## Proteins co-purifying with Flag-tagged VHL from human RCC4 renal carcinoma cells

RCC4 is a human clear-cell renal carcinoma line that lacks functional VHL. VHL is the substrate-recognition subunit of the CRL2-VHL ubiquitin ligase, which also contains elongin B, elongin C and cullin-2. The ligase is best known for marking prolyl-hydroxylated HIF-alpha for proteasomal degradation. Here Flag-VHL was stably re-expressed in RCC4 cells and pulled down with anti-FLAG antibody, and the pull-downs were compared with anti-FLAG pull-downs from control cells without the tagged protein.

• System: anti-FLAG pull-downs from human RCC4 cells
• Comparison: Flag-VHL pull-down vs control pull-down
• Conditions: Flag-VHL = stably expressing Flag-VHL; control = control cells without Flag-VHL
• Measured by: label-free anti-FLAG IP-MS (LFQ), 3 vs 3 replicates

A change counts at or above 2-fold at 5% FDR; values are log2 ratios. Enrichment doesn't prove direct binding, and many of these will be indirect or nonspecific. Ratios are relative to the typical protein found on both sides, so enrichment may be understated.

Of 957 proteins tested, 168 were enriched.

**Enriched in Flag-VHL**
ELOB: +5.8, 3/3 agree; VCAN: +4.6, 3/3 agree; SDCBP: +3.0, 3/3 agree; GAR1: +2.5, 2/2 agree; HP1BP3: +2.4, 3/3 agree; TUBA1A/TUBA3D/TUBA3C/…: +2.4, 3/3 agree; DAB2: +2.3, 3/3 agree; NOLC1: +2.2, 2/2 agree; IQGAP3: +2.1, 3/3 agree; AP2M1: +2.1, 3/3 agree; TPM1: +2.1, 3/3 agree; PICALM: +2.1, 3/3 agree; DDX21: +2.0, 3/3 agree; PBXIP1: +2.0, 3/3 agree; CRISPLD2: +2.0, 3/3 agree; NHSL3: +1.9, 3/3 agree; DNAJC13: +1.9, 3/3 agree; DNAJA3: +1.9, 3/3 agree; MYL12A: +1.8, 3/3 agree; AP2A1: +1.8, 3/3 agree; AP2B1: +1.8, 3/3 agree; MRPS22: +1.8, 3/3 agree; AP2A2: +1.8, 3/3 agree; CAVIN2: +1.8, 3/3 agree; CLINT1: +1.8, 3/3 agree; DBN1: +1.7, 3/3 agree; CKAP4: +1.7, 3/3 agree; NAT10: +1.7, 3/3 agree; DAP3: +1.7, 3/3 agree.
MYL6B: +1.7, 3/3 agree; CRYAB: +1.7, 3/3 agree; UBTF: +1.6, 3/3 agree; MYL6: +1.6, 3/3 agree; THOC6: +1.6, 3/3 agree; CALD1: +1.6, 3/3 agree; MYH9: +1.6, 3/3 agree; TUFM: +1.5, 3/3 agree; CAT: +1.5, 2/2 agree; TAF15: +1.5, 3/3 agree; BRIX1: +1.5, 3/3 agree; DCDC2: +1.5, 3/3 agree; BAG2: +1.5, 3/3 agree; GTPBP4: +1.5, 3/3 agree; PGAM5: +1.5, 3/3 agree; MYBBP1A: +1.4, 3/3 agree; DHX30: +1.4, 3/3 agree; CCN1: +1.4, 3/3 agree; MRPS5: +1.4, 3/3 agree; SRSF3: +1.4, 3/3 agree; FARP1: +1.4, 3/3 agree; DDX18: +1.4, 3/3 agree; FCHO2: +1.4, 3/3 agree; MYH10: +1.4, 3/3 agree; NPM1: +1.4, 3/3 agree; DHX9: +1.4, 3/3 agree; TPM3: +1.3, 3/3 agree; SRSF2: +1.3, 3/3 agree; H1-10: +1.3, 3/3 agree.
DDX54: +1.3, 3/3 agree; RRP12: +1.3, 3/3 agree; ANXA1: +1.3, 3/3 agree; THBS1: +1.3, 3/3 agree; CSNK2B: +1.3, 3/3 agree; FXR1: +1.3, 3/3 agree; SEC16A: +1.3, 3/3 agree; RSL1D1: +1.2, 3/3 agree; CLTC: +1.2, 3/3 agree; C11orf98: +1.2, 2/2 agree; RPL32: +1.2, 3/3 agree; NOP58: +1.2, 3/3 agree; GRWD1: +1.2, 3/3 agree; CLTA: +1.2, 3/3 agree; RPL9: +1.2, 3/3 agree; NIN: +1.2, 2/2 agree; TGFBI: +1.2, 3/3 agree; PIK3C2A: +1.2, 3/3 agree; S100A11: +1.2, 3/3 agree; DDX5: +1.1, 3/3 agree; RPL5: +1.1, 3/3 agree; RPL11: +1.1, 3/3 agree; MYO1B: +1.1, 3/3 agree; DEK: +1.1, 3/3 agree; DNAJC10: +1.1, 3/3 agree; TBL2: +1.1, 3/3 agree; PDCD11: +1.1, 3/3 agree; SRSF6: +1.1, 3/3 agree; PUM3: +1.1, 3/3 agree.
MACF1: +1.1, 3/3 agree; EPS15: +1.1, 3/3 agree; ABCF2: +1.1, 3/3 agree; RPL36: +1.1, 3/3 agree; OSBPL8: +1.1, 3/3 agree; NUMA1: +1.1, 3/3 agree; RBM34: +1.1, 3/3 agree; RPL27A: +1.0, 3/3 agree; ADAR: +1.0, 3/3 agree; CLTB: +1.0, 3/3 agree; RPS15: +1.0, 3/3 agree; RPL7A: +1.0, 3/3 agree; RPL14: +1.0, 3/3 agree; FMR1: +1.0, 3/3 agree; RPL15: +1.0, 3/3 agree; ATP5F1C: +1.0, 3/3 agree; GPC4: +1.0, 3/3 agree; HADHB: +1.0, 3/3 agree.

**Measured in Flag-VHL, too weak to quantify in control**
VHL: 3/3 replicates; ELOC: 3/3 replicates; CUL2: 3/3 replicates; ATF7IP: 3/3 replicates; GRN: 3/3 replicates; SETDB1: 3/3 replicates; ACTBL2: 3/3 replicates; RPL22L1: 3/3 replicates; SFN: 3/3 replicates; STON2: 3/3 replicates; TUBB4A: 3/3 replicates; NHP2: 3/3 replicates; FNDC3B: 3/3 replicates; EPN1: 3/3 replicates; COL18A1: 3/3 replicates; RAB29: 3/3 replicates.
BICC1: 3/3 replicates; LLPH: 3/3 replicates; TRMT10C: 3/3 replicates; GFRA1: 3/3 replicates; MRPL4: 3/3 replicates; MRPS9: 3/3 replicates; ASPH: 3/3 replicates; GLDC: 3/3 replicates; LYAR: 3/3 replicates; ESYT2: 3/3 replicates; TFG: 3/3 replicates; GTPBP10: 3/3 replicates; MRPS18B: 3/3 replicates; EDC4: 3/3 replicates; POF1B: 3/3 replicates; MYO5B: 3/3 replicates.
ENAH: 3/3 replicates; KNOP1: 3/3 replicates; MRPS10: 3/3 replicates; ATXN2L: 3/3 replicates; CDC42EP1: 3/3 replicates; SRRM1: 3/3 replicates; KIDINS220: 3/3 replicates; SLC25A12: 3/3 replicates; NUMB: 3/3 replicates; ZNF281: 3/3 replicates; RRP8: 3/3 replicates; HNRNPDL: 3/3 replicates; EXOSC3: 3/3 replicates; ABCD3: 3/3 replicates; MICAL2: 3/3 replicates; NOP53: 3/3 replicates.
MRPL24: 3/3 replicates; RBMS2: 3/3 replicates; HSPB8: 3/3 replicates; MRPL41: 3/3 replicates; PPP1R12C: 3/3 replicates; SPTBN2: 3/3 replicates; HNRNPUL1: 3/3 replicates; GIGYF2: 3/3 replicates; DDX56: 3/3 replicates; RAB32: 3/3 replicates; THOC2: 3/3 replicates; ERO1A: 3/3 replicates; TRIP12: 3/3 replicates; MYEF2: 3/3 replicates; THOC5: 3/3 replicates.

Elongin B, elongin C and cullin-2 co-purify with the bait, reconstituting the core CRL2-VHL ligase. The H3K9 methyltransferase SETDB1 and its partner ATF7IP were detected only with the bait. Other enriched proteins, such as the AP-2 clathrin adaptor subunits, may be nonspecific background, and co-purification alone does not show a direct interaction.